## Arabidopsis thaliana Uncharacterized protein At5g14240 (At5g14240) [AT5G14240]

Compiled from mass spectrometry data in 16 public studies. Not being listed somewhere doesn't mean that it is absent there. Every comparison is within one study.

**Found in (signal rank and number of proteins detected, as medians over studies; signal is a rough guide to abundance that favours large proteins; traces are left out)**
- whole plant	#2200 of 8500 (2 studies, 1100 to 3200)
- seedling	#2400 of 6000 (6 studies, 1000 to 4000)
- mature pollen	#2100 of 3700 (1 study)
- cell suspension culture	#2400 of 4800 (1 study)
- seed	#4900 of 7800 (1 study)

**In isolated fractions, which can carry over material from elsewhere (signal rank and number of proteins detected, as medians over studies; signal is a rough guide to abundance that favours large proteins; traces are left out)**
- cell suspension culture, soluble fraction	#1600 of 6000 (1 study)

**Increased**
- pNHP1 line vs wild type, in leaves of 28-day-old Arabidopsis thaliana plants: 2.1x (n=3)
- pNHP2 line vs wild type, in leaves of 28-day-old Arabidopsis thaliana plants: 2.3x (n=3)
- carbon starvation vs control with carbon, in atg8 nine-gene mutant, in Arabidopsis thaliana plants: 1.6x (n=4)

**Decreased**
- YFP-AFP2 overexpression vs dwa1 dwa2 double mutant, both in dwa1 dwa2 background, in dry seeds of Arabidopsis thaliana: 1.8x (n=3)
- 24 h white light vs 0 h (etiolated), in whole seedlings of Arabidopsis thaliana Col-0 grown 3 days in the dark: 1.7x (n=3)
- 48 h white light vs 0 h (etiolated), in whole seedlings of Arabidopsis thaliana Col-0 grown 3 days in the dark: 1.8x (n=3)
- 72 h white light vs 0 h (etiolated), in whole seedlings of Arabidopsis thaliana Col-0 grown 3 days in the dark: 2.1x (n=3)
- 96 h white light vs 0 h (etiolated), in whole seedlings of Arabidopsis thaliana Col-0 grown 3 days in the dark: 2.7x (n=3)

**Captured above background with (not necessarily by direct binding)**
- BIN2-YFP-TurboID vs YFP-YFP-TurboID proximity labeling, in transgenic Arabidopsis thaliana seedlings expressing TurboID fusions, grown 16 days on 14N or 15N medium: 4.8x (n=2)
- histone H2B-TurboID pull-down vs nuclear TurboID-YFP control, in biotin-labelled streptavidin pull-downs from transgenic Arabidopsis thaliana seedlings expressing nuclear TurboID-YFP: 7.5x (n=3)